## NCDN (Neurochondrin) in Gallus gallus [Q5ZIG0]

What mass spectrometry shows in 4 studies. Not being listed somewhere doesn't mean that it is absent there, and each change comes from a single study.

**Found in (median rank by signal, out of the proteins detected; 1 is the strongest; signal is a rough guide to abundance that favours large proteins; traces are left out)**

liver — #960 of 5300 (1 study)
midbrain — #2700 of 5800 (1 study)
DT40 cells — #2900 of 5100 (2 studies, 2100 to 3800)